== Plasma extracellular vesicle proteins in treated versus untreated pulmonary tuberculosis patients ==

Extracellular vesicles were isolated by size-exclusion chromatography from blood plasma of adults in Ethiopia with pulmonary tuberculosis, comparing patients who had received anti-tuberculosis drug therapy with untreated patients. Standard therapy combines antibiotics such as isoniazid and rifampicin that kill Mycobacterium tuberculosis, so systemic inflammation is expected to subside. Proteins were quantified with isobaric tandem mass tags.

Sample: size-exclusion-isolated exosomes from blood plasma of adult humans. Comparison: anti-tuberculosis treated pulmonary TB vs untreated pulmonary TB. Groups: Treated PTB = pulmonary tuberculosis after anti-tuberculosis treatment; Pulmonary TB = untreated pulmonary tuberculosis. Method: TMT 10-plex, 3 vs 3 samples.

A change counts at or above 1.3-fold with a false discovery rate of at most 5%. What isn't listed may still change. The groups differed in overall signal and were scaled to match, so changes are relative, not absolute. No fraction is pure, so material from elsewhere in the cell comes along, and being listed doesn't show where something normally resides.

Of 132 proteins tested, 2 were higher and 5 lower in “Treated PTB” than in “Pulmonary TB”.

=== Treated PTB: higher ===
• MYH9, Myosin-9	4.2x, 3/3 agree
• GSN, Gelsolin	3.8x, 3/3 agree

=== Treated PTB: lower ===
• FCN3, Ficolin-3	10x, 3/3 agree
• HP, Haptoglobin	9.2x, 3/3 agree
• SAA4, Serum amyloid A-4 protein	4.8x, 3/3 agree
• APOB, Apolipoprotein B-100	4.4x, 3/3 agree
• CD9, CD9 antigen	3.5x, 3/3 agree

Haptoglobin, an acute-phase protein, is lower in treated patients, while gelsolin, whose plasma form typically falls during inflammation, is higher, in line with resolving inflammation. The preparations also contain co-isolated lipoproteins, so the lower apolipoprotein B-100 may partly reflect differences in lipoprotein carry-over.